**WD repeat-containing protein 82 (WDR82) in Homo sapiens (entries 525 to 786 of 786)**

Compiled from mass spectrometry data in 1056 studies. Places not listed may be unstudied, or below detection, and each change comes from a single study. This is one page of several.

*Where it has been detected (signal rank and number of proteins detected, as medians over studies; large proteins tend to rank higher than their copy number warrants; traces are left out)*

parietal cortex	rank 2200 of 3700 (1 study)
VL-17A cells	rank 2800 of 6100 (1 study)
mesenchymal stem cells	rank 3000 of 6900 (2 studies, 2800 to 3200)
SW48 cells	rank 2100 of 3400 (1 study)
SK-OV-3 cells	rank 2500 of 4900 (2 studies, 1600 to 3400)
rectal cancer	rank 2300 of 4000 (1 study)
sensorimotor cortex	rank 2000 of 3200 (1 study)
Panc 10.05 cells	rank 2700 of 5500 (1 study)
RERF-LC-KJ cells	rank 2100 of 3300 (1 study)
olfactory bulb	rank 1900 of 2700 (1 study)
anterior lens capsule	rank 2700 of 5500 (1 study)
low-density neutrophils	rank 2100 of 3200 (1 study)
bone marrow mesenchymal stromal cells	rank 2800 of 5800 (1 study)
placenta barrier model	rank 3100 of 7000 (1 study)
IGROV1 cells	rank 2700 of 5200 (1 study)
OCI-Ly1 cells	rank 3300 of 7900 (1 study)
soleus muscle	rank 2200 of 3600 (1 study)
HPAC cells	rank 2400 of 4300 (2 studies, 1700 to 3200)
dentate gyrus	rank 2600 of 4900 (1 study)
Flp-In T-REx 293 cells	rank 3400 of 8300 (1 study)
monocyte-derived mature dendritic cells	rank 2300 of 3900 (1 study)
entorhinal cortex	rank 2600 of 4800 (1 study)
kidney	rank 3000 of 6400 (1 study)
liver spheroids	rank 2900 of 5900 (1 study)
hepatic progenitor cells	rank 2200 of 3400 (1 study)
intestinal epithelial cell monolayers	rank 2800 of 5500 (1 study)
NCI-H292 cells	rank 2900 of 6000 (1 study)
SeAx cells	rank 2200 of 3500 (1 study)
spleen	rank 2100 of 3200 (1 study)
A1847 cells	rank 2500 of 4400 (1 study)
blood outgrowth endothelial cells	rank 3500 of 8300 (1 study)
Ewing sarcoma xenograft tumors (Homo sapiens with Mus musculus)	rank 2800 of 5600 (1 study)
low-grade serous ovarian cancer cells	rank 2200 of 3400 (1 study)
bronchial epithelial cells (Homo sapiens with Severe acute respiratory syndrome-related coronavirus)	rank 2800 of 5400 (1 study)
mammary xenograft tumor (Homo sapiens with Mus musculus)	rank 3400 of 8100 (1 study)
left atrium	rank 2800 of 5300 (1 study)
perirhinal cortex	rank 2700 of 4900 (1 study)
head and neck squamous cell carcinoma tumor	rank 3700 of 9200 (1 study)
monocyte-derived mature dendritic cells (Homo sapiens with Human alphaherpesvirus 1)	rank 2400 of 3900 (1 study)
choroid plexus organoids	rank 3000 of 6300 (1 study)
colon mucosa	rank 2600 of 4600 (2 studies, 2500 to 2700)
MCF7-TR cells	rank 2100 of 3100 (1 study)
breast tumor	rank 2600 of 4700 (4 studies, 1600 to 3000)
bronchial epithelial cells (Homo sapiens with Severe acute respiratory syndrome coronavirus 2)	rank 2800 of 5400 (1 study)
skin	rank 2800 of 5300 (2 studies, 2500 to 3100)
SK-HEP-1 cells	rank 2300 of 3600 (1 study)
AC16 cells (Homo sapiens with Severe acute respiratory syndrome coronavirus 2)	rank 2500 of 4400 (1 study)
endothelial colony forming cells	rank 3500 of 8300 (1 study)
NCI-H660 cells	rank 3800 of 9500 (1 study)
transplanted colon organoids	rank 3200 of 6700 (1 study)
intracellular in epithelial cells (Pseudomonas aeruginosa with Homo sapiens)	rank 2500 of 4200 (1 study)
cardiac organoids	rank 3200 of 6600 (1 study)
pheochromocytoma cells	rank 2400 of 3600 (1 study)
macrophages	rank 2400 of 3900 (1 study)
right atrium	rank 2800 of 5200 (2 studies, 2700 to 3000)
monocyte-derived mature dendritic cells (Homo sapiens with Human alphaherpesvirus 2)	rank 2400 of 3900 (1 study)
white matter	rank 3300 of 6900 (1 study)
neuroepithelial stem cells	rank 2200 of 3200 (1 study)
aortic smooth muscle cells	rank 2900 of 5300 (1 study)
synovial membrane	rank 3300 of 7000 (1 study)
HMEC-1 cells	rank 2300 of 3300 (1 study)
low-grade serous ovarian carcinoma cell lines	rank 3000 of 5500 (1 study)
MFM223 and MDA-MB-231 cells	rank 3400 of 6900 (1 study)
Expi293F cells	rank 2400 of 3400 (1 study)
KBM-7 cells	rank 3500 of 7500 (1 study)
kidney cortex	rank 3200 of 6200 (1 study)
heart	rank 2700 of 4300 (2 studies, 2600 to 2800)
H4 cells	rank 2900 of 5100 (1 study)
ovarian clear cell carcinoma cells	rank 3200 of 6100 (1 study)
hepatic stellate cells	rank 3300 of 6400 (1 study)
ES-2 cells	rank 2900 of 4800 (1 study)
cerebral cortex	rank 3100 of 5600 (3 studies, 2000 to 3200)
iPSC-derived cardioids	rank 2800 of 4600 (1 study)
DU145 cells	rank 3300 of 6200 (2 studies, 2600 to 4000)
bone marrow stromal stem cells	rank 2600 of 3700 (1 study)
NIH:OVCAR-3 cells	rank 3000 of 4900 (1 study)
temporal lobe	rank 2600 of 3800 (1 study)
MUTZ-3 cells	rank 2800 of 4200 (1 study)
KMS-34 cells	rank 2900 of 4700 (1 study)
RPTEC/TERT1 cells	rank 2700 of 4000 (1 study)
testis	rank 3300 of 5700 (1 study)
HFFF-TERT fibroblasts (Homo sapiens with human cytomegalovirus)	rank 3300 of 5800 (1 study)
liver	rank 3100 of 5000 (6 studies, 2100 to 3800)
hippocampus	rank 3000 of 4700 (2 studies, 2600 to 3400)
RCC4 cells	rank 3500 of 6300 (1 study)
hepatocytes	rank 3000 of 4800 (2 studies, 2600 to 3400)
RC-K8 cells	rank 3900 of 7800 (1 study)
liver metastasis	rank 3700 of 7000 (1 study)
colorectal adenoma	rank 3500 of 6300 (2 studies, 3300 to 3700)
HK-2 cells (Homo sapiens with Severe acute respiratory syndrome coronavirus 2)	rank 2900 of 4300 (1 study)
kidney tubulointerstitium	rank 3700 of 6800 (1 study)
vertebra	rank 3400 of 5700 (1 study)
high-grade glioma	rank 3000 of 4600 (1 study)
KURAMOCHI cells	rank 3200 of 5100 (1 study)
mammary epithelial and breast cancer cell lines	rank 3000 of 4300 (1 study)
differentiated neural progenitor cells	rank 3500 of 5900 (1 study)
SK-BR-3 cells	rank 3500 of 5600 (1 study)
interventricular septum	rank 3400 of 5400 (1 study)
dermal lymphatic endothelial cells	rank 3200 of 4600 (1 study)
bone marrow plasma cells	rank 3700 of 5900 (1 study)
OVSAHO cells	rank 3400 of 5000 (1 study)
JJN-3 cells	rank 4400 of 8400 (1 study)
CA1 region of hippocampus	rank 3500 of 5300 (1 study)
intestinal organoid monolayers (Homo sapiens with microbial community)	rank 3800 of 6300 (1 study)
NCI-H929 cells	rank 4400 of 8500 (1 study)
gingival fibroblasts (Homo sapiens with Human alphaherpesvirus 1)	rank 3500 of 5200 (1 study)
KM12C cells	rank 4000 of 6800 (1 study)
adrenal gland	rank 4100 of 6900 (2 studies, 2900 to 5300)
cholangiocytes	rank 4300 of 7500 (1 study)
KM12SM cells	rank 4100 of 6700 (1 study)
jejunal mucosa	rank 4300 of 6400 (1 study)
jejunal enterocytes	rank 4200 of 6200 (1 study)
proximal tubular epithelial cells	rank 4300 of 6400 (1 study)
colon goblet cells	rank 4500 of 6800 (1 study)

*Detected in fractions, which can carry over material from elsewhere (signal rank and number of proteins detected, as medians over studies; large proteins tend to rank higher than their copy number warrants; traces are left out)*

IMR-90 cells, insoluble fraction	rank 410 of 7300 (1 study)
HEK293F cells, nucleus	rank 410 of 5100 (1 study)
Jurkat cells, extracellular vesicles	rank 380 of 3600 (1 study)
C-33 A cells, cytoplasm	rank 390 of 2300 (1 study)
C91/PL cells, virions (Homo sapiens with Human T-lymphotropic virus 1)	rank 420 of 2100 (1 study)
BEAS-2B cells, nucleus	rank 560 of 3600 (1 study)
HEK293 cells, Sarkosyl-soluble fraction	rank 560 of 3300 (1 study)
RL95-2 cells, extracellular vesicles	rank 410 of 1400 (1 study)
platelets, secretome	rank 480 of 1900 (1 study)
KBM-7 cells, chromatin	rank 630 of 3200 (1 study)
U2OS cells, nucleus	rank 620 of 3100 (1 study)
HEK293 cells, nucleoplasm	rank 780 of 4000 (1 study)
HEK293T cells, microsomes	rank 940 of 5600 (1 study)
fibroblasts, nucleus (Homo sapiens with Murine respirovirus)	rank 1000 of 6600 (1 study)
virions (Zaire ebolavirus with Homo sapiens)	rank 740 of 3300 (1 study)
Jurkat cells, nucleus	rank 560 of 1900 (1 study)
fibroblasts, nucleus	rank 1100 of 6600 (1 study)
naive pluripotent stem cells, chromatin	rank 1000 of 5600 (1 study)
HAP1 cells, nucleus	rank 680 of 2400 (1 study)
breast adipose tissue, extracellular vesicles	rank 680 of 2300 (1 study)
ASC52telo cells, extracellular vesicles	rank 870 of 3700 (1 study)
BLaER1 cells, chromatin	rank 1000 of 4800 (1 study)
SU-DHL-5 cells, chromatin	rank 900 of 3400 (1 study)
HEK293 cells, chromatin	rank 1000 of 4500 (1 study)
kidney organoids, cellular fraction	rank 1000 of 4100 (1 study)
foreskin fibroblasts, nucleus	rank 1100 of 4500 (1 study)
Huh7 cells, nucleus	rank 1100 of 4200 (1 study)
K562 cells, NP-40-soluble fraction	rank 1300 of 5400 (1 study)
angular gyrus, sarkosyl-insoluble fraction	rank 1600 of 7500 (1 study)
SW480 cells, culture medium	rank 1400 of 5100 (1 study)
MDA-MB-231 cells, nucleus	rank 1300 of 4600 (1 study)
IMR-90 cells, soluble fraction	rank 1700 of 7100 (1 study)

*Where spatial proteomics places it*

nucleus	U2OS cells, NCI-H1975 cells, NCI-H2009 cells, NCI-H727 cells, Flp-In 293 cells, HEK293 cells, SGBS adipocytes, SGBS preadipocytes, CFBE41o- cells

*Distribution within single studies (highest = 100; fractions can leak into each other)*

RKO cells 100, induced pluripotent stem cells 76, HT-29 cells 49
U-937 cells 100, NB4 cells 94, OCI-AML2 cells 94, KG-1a cells 90, down to ME-1 cells 47
MIA PaCa-2 cells 100, SW1990 cells 64, PANC-1 cells 50, Panc 10.05 cells 39, down to AsPC-1 cells 24
fractions of HEK293T cells: microsomes 100, whole 86, SEC61b-positive ER membrane vesicles 45

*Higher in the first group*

human A549 lung carcinoma cells (lysate) | actinomycin D + nutlin-3a vs untreated | 3.6× (n=3)
human A549 lung carcinoma cells | PRDX6 knockdown vs control siRNA, both with 4 Gy ionizing radiation | 1.9× (n=3)
concentrated conditioned medium of human bone marrow-derived multipotent stromal cells cultured in serum-free medium | CHIR99021 vs untreated | 1.8× (n=4)
human cerebral organoids derived from stem cells | day 43 vs day 0 of differentiation | 1.4× (n=4)
human cerebral organoids derived from stem cells | day 70 vs day 0 of differentiation | 1.4× (n=4)
10-week cortical organoids differentiated from human induced pluripotent stem cells vs human induced pluripotent stem cells (UCLiOO017-A-1 line) | cortical organoids (IDMA medium) vs undifferentiated iPSCs | 2.5× (n=3)
10-week cortical organoids differentiated from human induced pluripotent stem cells vs human induced pluripotent stem cells (UCLiOO017-A-1 line) | cortical organoids (BrainPhys medium) vs undifferentiated iPSCs | 3× (n=3)
urea-soluble insoluble fraction of human HEK293 cells transfected with huntingtin exon 1 constructs | Httex1 72Q vs Httex1 16Q | 2.4× (n=3)
human HEK293T cells | cysteine-free medium vs complete medium (24 h) | 1.5× (n=4)
human HEK293T cells | MG132 vs DMSO in cysteine-free medium | 2.7× (n=4)
human HEK293T cells | MLN4924 vs DMSO in cysteine-free medium | 2.1× (n=4)
hepatic progenitor cells (day 9 of differentiation) derived from human embryonic stem cells | HNF4A DNA-binding domain deletion vs wild type, at day 9 | 2.2× (n=4)
immature hepatocytes (day 16 of differentiation) derived from human embryonic stem cells | HNF4A DNA-binding domain deletion vs wild type, at day 16 | 1.8× (n=4)
human hiPSC-derived Ngn2-induced neurons vs human hiPSCs | Ngn2-induced neurons (18 days) vs hiPSCs | 3.8× (n=2)
human KOLF2.1J iPSCs differentiated into neurons in culture | day 21 of neuronal differentiation vs undifferentiated iPSCs | 1.6× (n=5)
human NGN3-inducible iPSC-derived neurons (NGN3m line) differentiated in culture | day 3 vs day 0 of doxycycline-induced NGN3 differentiation | 1.6× (n=3)
liver tissue from patients with hepatocellular carcinoma | hepatocellular carcinoma tumor vs adjacent non-tumor tissue | 2× (n=124)
human LM3 hepatocellular carcinoma cells | MALAT1 knockdown vs negative control | 1.8× (n=3)
extracellular vesicles secreted by human MOLM-14 acute myeloid leukemia cells | 100 nM crenolanib vs DMSO control | 1.6× (n=3)
extracellular vesicles secreted by human MOLM-14 acute myeloid leukemia cells | 10 nM crenolanib plus 50 nM HPI-1 vs DMSO control | 1.6× (n=3)
formalin-fixed paraffin-embedded pancreas tissue from people | pancreatoblastoma vs normal | 1.7× (n=9)
human SW620 colorectal cancer cells | oxaliplatin vs untreated, both with OGT knockdown | 2.9× (n=3)

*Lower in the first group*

migrasomes purified from human 786-O renal carcinoma cells | ITM2B knockdown vs control | 1.5× (n=3)
primary B cells isolated from human peripheral blood and cultured | EBV infection (4 days) vs uninfected | 1.4× (n=3)
primary B cells isolated from human peripheral blood and cultured | EBV infection (7 days) vs uninfected | 1.6× (n=3)
primary B cells isolated from human peripheral blood and cultured | EBV infection (14 days) vs uninfected | 1.6× (n=3)
primary B cells isolated from human peripheral blood and cultured | EBV infection (28 days) vs uninfected | 1.7× (n=3)
concentrated conditioned medium of human bone marrow-derived multipotent stromal cells cultured in serum-free medium | IFN-gamma vs untreated | quantified only in untreated (n=4)
cultured human cells | STM METTL3 inhibitor vs DMSO | 1.3× (n=4)
patient-derived GNS166 glioma stem cells cultured as adherent neural stem cell cultures | 5 µM FRB44 vs untreated | 1.7× (n=4)
extracellular vesicles from human HEK-293T cells | TSPAN2 overexpression vs CD63 overexpression | 1.7× (n=3)
human hTERT RPE-1 retinal pigment epithelial cells | ionizing radiation-induced senescence vs proliferating cells | 1.6× (n=4)
human imBMEP-A immortalized bone marrow erythroid progenitor cells | day 7 vs day 0 of differentiation | 1.7× (n=8)
induced hepatocytes differentiated from human iPSCs in culture vs human induced pluripotent stem cells | induced hepatocytes vs iPSCs, both control | 1.5× (n=5)
H9 human embryonic stem cells differentiating into induced neurons by NGN2 induction | day 1 vs day 0 of neuronal differentiation | 1.3× (n=2)
human iPSC-derived cardiomyocytes | day 60 vs day 5 of maturation, wild type | 4.2× (n=3)
human iPSC-derived cardiomyocytes | day 60 vs day 5 of maturation, cTnC D65A mutant | 3.4× (n=3)
human iPSC-derived endothelial cells vs human induced pluripotent stem cells | iPSC-derived endothelial cells (day 21) vs undifferentiated iPSCs | 2.2× (n=3)
human Ff-I01 iPSCs differentiated into hepatocyte-like cells in 2D culture | day 21 of differentiation vs day 0 iPSCs | 1.6× (n=3)
monocyte-derived myeloid cells from healthy human blood donors vs monocytes from healthy human blood donors | M1 macrophages vs monocytes | 2.3× (n=3)
human MDA-MB-231 breast cancer cells | palbociclib (7 days) vs DMSO, in serum-containing medium | 1.4× (n=2)
human MDA-MB-231 breast cancer cells | palbociclib (7 days) vs DMSO, serum-free medium for the last 24 h | 1.3× (n=3)
serum-free culture medium of human MDA-MB-231 breast cancer cells | palbociclib (7 days) vs DMSO | 1.4× (n=3)
primary human myotubes differentiated in culture from skeletal muscle myoblasts in serum-free medium | day 10 vs day 1 of differentiation, with IGF1 | 1.7× (n=4)
human OV231 ovarian cancer cells | wheldone (1 µM, 24 h) vs DMSO | 1.6× (n=3)
human PaTu-8988T pancreatic cancer cells | 5 uM brequinar (24 h) vs DMSO | 1.3× (n=3)
human ReNcell neural stem cells differentiated into neurons | day 18 vs day 0 of neuronal induction, 3D culture | 1.4× (n=2)
human RPE1 cells arrested in G1 with palbociclib | enlarged cells vs contact-inhibited cells, both in palbociclib for 6 days | 1.3× (n=3)
tissue-engineered human veins | reconditioning with whole blood vs decellularized | 1.4× (n=15)
human WI-38 fibroblast cells | aging vs control | 1.6×

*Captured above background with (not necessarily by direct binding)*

RIME pull-downs from human 42D enzalutamide-resistant prostate cancer cells | ARNTL pull-down vs IgG, enzalutamide-resistant 42D cells | 2.5× (n=4)
streptavidin pull-downs of biotinylated proteins from human AD-293 cells transiently expressing BirA* fusions, grown with biotin | BirA*-TLK2 pull-down vs BirA* alone | 2.3× (n=9)
anti-HA pull-downs from cultured human cells | NDUFAF5-HA pull-down vs mock | quantified only in NDUFAF5-HA (n=5)
Sid-bait resin pull-downs from human cultured cells | Sid bait pull-down vs resin without bait, monensin-treated cells | quantified only in monensin, Sid (n=3)
anti-HA pull-downs from formaldehyde-crosslinked human HAP1 cells | SRBD1-HA pull-down vs parental cells without HA tag | 2.3× (n=4)
immunoprecipitates from human HCT116 cells | anti-HUWE1 pull-down vs IgG control, in parental cells | 2.1× (n=3)
immunoprecipitates from human HCT116 cells | anti-HUWE1 pull-down vs IgG control, in HUWE1-WT cells | 2.3× (n=3)
immunoprecipitates from parental human HCT116 cells | HUWE1 pull-down vs IgG control, parental cells | quantified only in Parental HUWE1 IP (n=3)
immunoprecipitates from human HCT116 cells with the wild-type HUWE1 cysteine re-introduced at the endogenous locus | HUWE1 pull-down vs IgG control, HUWE1-WT cells | quantified only in WT HUWE1 IP (n=3)
streptavidin pull-downs from human HCT116 cells | ZC3H4-TurboID pull-down vs wild-type control pull-down | 36× (n=5)
Strep-Tactin pull-downs from human HEK293 Flp-In T-REx cells stably expressing Strep-HA tagged bait proteins | PP1alpha pull-down vs GFP alone | 51× (n=3)
streptavidin pull-downs of biotinylated proteins from human HEK293 Flp-In T-REx cells expressing FLAG-TurboID constructs | full-length RNPS1-TurboID vs NLS-TurboID control | 4.2× (n=4)
streptavidin pull-downs of biotinylated proteins from human HEK293 Flp-In T-REx cells expressing Myc-UltraID constructs | full-length RNPS1-UltraID vs NLS-UltraID control | quantified only in RNPS1 full-length (n=4)
anti-FLAG pull-downs from human HEK293 cells stably expressing FLAG-HA-EPOP vs anti-FLAG pull-downs from human HEK293 cells stably expressing FLAG-HA-GFP | EPOP C-terminal mutant pull-down vs GFP alone | 2.2× (n=4)
streptavidin pull-downs of biotinylated proteins from human HEK293 Flp-In T-REx cells | BioID2-RPA3 pull-down vs parental cells without bait, untreated | quantified only in RPA3 untreated (n=3)
streptavidin pull-downs from human HEK293 cells | EHMT2-BirA*Flag pull-down vs BirA*Flag alone | 6.3× (n=3)
endogenous immunoprecipitations from human HEK293T cells | ASH2L IP vs IgG control IP | quantified only in ASH2L IP (n=3)
endogenous immunoprecipitations from human HEK293T cells | RBBP5 IP vs IgG control IP | quantified only in RBBP5 IP (n=3)
endogenous immunoprecipitations from human HEK293T cells | SETD1A IP vs IgG control IP | quantified only in SETD1A IP (n=3)
anti-GFP co-IPs from human HEK293T cells expressing eGFP-tagged proteins | P525L eGFP-FUS co-IP vs FLAG-eGFP control co-IP | quantified only in P525L FUS (n=3)
anti-FLAG pull-downs from human HEK293T cells | PPP1CA-FLAG pull-down (non-targeting siRNA) vs empty FLAG vector | quantified only in PPP1CA siCTRL (n=3)
anti-FLAG pull-downs from human HEK293T cells | PPP1CA-FLAG pull-down (URI1 siRNA) vs empty FLAG vector | quantified only in PPP1CA siURI1 (n=3)
anti-FLAG pull-downs from human HEK293T cells transiently transfected with 3xFLAG constructs | 3xFLAG-DIDO3 pull-down vs empty vector | 3.3× (n=3)
anti-FLAG pull-downs from human HEK293T cells transiently transfected with 3xFLAG constructs | 3xFLAG-DIDO3 ΔN pull-down vs empty vector | 7.5× (n=3)
anti-FLAG pull-downs from human HEK293T cells transiently transfected with 3xFLAG constructs | 3xFLAG-DIDO3 ΔSPOC pull-down vs empty vector | 2.4× (n=3)
anti-Flag pull-downs from human HEK293T cells | Flag-p62 pull-down vs empty vector pull-down | 6.8× (n=3)
centrosome-bait immunoprecipitates from iPSC-derived human neural stem cells (day 15) | CEP63 pull-down vs no-antibody control, DMSO-treated | quantified only in CEP63 DMSO (n=4)
ChIP pull-downs of crosslinked chromatin from human Jurkat cells | MYB ChIP vs IgG ChIP, both DMSO-treated | 2.5× (n=4)
RIME pull-downs from human LNCaP prostate cancer cells | ARNTL pull-down vs IgG, cells treated with enzalutamide for 48 h | 2.5× (n=4)
RIME pull-downs from human MCF7 cells | anti-ER pull-down vs rabbit IgG, both Nutlin-treated | 2.8× (n=4)
anti-V5 pull-downs from human OVCAR5 ovarian cancer cells | V5-CT45 pull-down vs V5 alone | 12× (n=3)
BioID proximity-labelled proteins from human T-REx HEK293 cells | NS5 BioID vs negative control | 3.3× (n=4)
anti-HA pull-downs of the chromatin fraction from human U2OS SPT6-AID cells | HA-RPB3 pull-down vs untagged control pull-down | quantified only in HA-RPB3 control (n=3)
anti-telomere-factor ChIP pull-downs of crosslinked chromatin from human U2OS cells | TRF2 ChIP vs IgG ChIP | quantified only in TRF2 ChIP (n=4)
anti-TRF2 ChIP from crosslinked human U2OS cells vs anti-IgG ChIP from crosslinked human U2OS cells | TRF2 ChIP vs IgG ChIP | quantified only in TRF2 ChIP (n=4)
streptavidin pull-downs from human U2OS Flp-In T-REx cells expressing TurboID fusions, induced with tetracycline for 24 h | TurboID-Δ133p53β pull-down vs TurboID alone | 2.3× (n=3)

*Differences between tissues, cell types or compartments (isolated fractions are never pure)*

Homo sapiens | primary adipocytes vs stromal vascular fraction | 1.9× lower (n=7)
Homo sapiens | blood outgrowth endothelial cells vs umbilical vein endothelial cells, both untreated | 1.5× lower (n=3)
Homo sapiens | CD8+ T cells vs B cells | 1.6× higher (n=4)
cortical brain tissue of healthy adult humans | isolated cerebral vessels vs bulk cortical tissue | 2.4× higher (n=4)
Homo sapiens cultured cells | nucleus vs cytoplasm in mock-infected cells | 4.9× higher (n=4)
conditioned medium of human DiFi colorectal cancer cells | exomeres vs extracellular vesicle pellet, 2D culture | quantified only in EV pellet 2D (n=3)
conditioned medium of human DiFi colorectal cancer cells | supermeres vs extracellular vesicle pellet, 2D culture | 4.7× lower (n=3)
Homo sapiens | foreskin fibroblasts vs HS980 embryonic stem cells | 1.3× lower (n=3)
Homo sapiens foreskin fibroblasts | nuclear vs cytoplasmic fraction, mock-infected | 3.5× higher (n=3)
Homo sapiens HEK293F cells | nuclear fraction vs cytoplasmic fraction | 7.9× higher (n=4)
Homo sapiens | HT-29 cells vs iPSCs | 1.5× lower (n=3)
Homo sapiens | HUVECs vs iPSCs | 1.8× lower (n=3)
Homo sapiens | hiPS cells vs HEK293 cells, both carrying inducible KRAB-dCas9 | 1.8× lower (n=3)
extracellular vesicles from conditioned medium of human Jurkat cells | 30,000 g pellet vs 10,000 g pellet | 1.8× lower (n=3)
sorted cells of the IDH1-mutant astrocytoma-derived line LGG275 after growth factor withdrawal | CD44-negative GLAST-negative oligodendrocyte-like cells vs CD44-positive GLAST-positive astrocyte-like cells | 1.5× higher (n=3)
extracellular vesicles from human MDA-MB-231 breast cancer cells | MoVes vs small EVs | 4.2× lower (n=3)
Homo sapiens | monocytes vs CD8+ T cells | 2× lower (n=4)
human neural stem cells | nucleus vs whole cell input | 1.7× higher (n=4)
human neural stem cells | nucleus vs cytosol | 1.7× higher (n=4)
Homo sapiens | PC3 vs 22RV1 cells, both vehicle controls in full medium | 2.2× higher (n=2)
Homo sapiens | RKO cells vs iPSCs | 1.3× higher (n=3)
Homo sapiens | skull vs pelvis | 1.6× lower (n=15)
Homo sapiens | whole adipose tissue vs stromal vascular fraction | 1.7× lower (n=7)

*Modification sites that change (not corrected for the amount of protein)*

K201 acetylation (Q6UXN9): human HAP1 cells | HDAC3 knockout with catalytically inactive HDAC3 vs wild type | 1.5× lower (n=3)
K84 acetylation (Q6UXN9): human HAP1 cells | MS-275 (3 µM, 24 h) vs untreated | 1.4× higher (n=3)